**Bacillus subtilis yjzH, Uncharacterized protein YjzH**

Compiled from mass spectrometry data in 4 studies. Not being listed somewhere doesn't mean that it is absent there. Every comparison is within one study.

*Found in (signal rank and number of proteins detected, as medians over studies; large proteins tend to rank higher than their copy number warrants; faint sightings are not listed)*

• cultured cells	#1500 of 2200 (1 study)

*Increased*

• Bacillus subtilis strain 168 (KM0) cells grown in mineral salt medium | 75 g/L surfactin (10 min) vs untreated | quantified only in surfactin 10 min (n=3)
• Bacillus subtilis PY79 wild-type cells | 3% ethanol (60 min) vs untreated | 13x (n=3)
• Bacillus subtilis PY79 cells with clean deletion of rsbRA-rsbS and all other stressosome components | 3% ethanol (60 min) vs untreated, in stressosome deletion strain | 27x (n=3)
• Bacillus subtilis PY79 cells with stop codons in rsbRA and rsbS and deletion of other stressosome components | 3% ethanol (60 min) vs untreated, in rsbRA/rsbS stop-codon strain | 28x (n=3)
• pellicle biofilm of Bacillus subtilis NCIB 3610 | 20 h vs 8 h of biofilm growth | 4.8x (n=3)
• pellicle biofilm of Bacillus subtilis NCIB 3610 | 32 h vs 8 h of biofilm growth | 11x (n=3)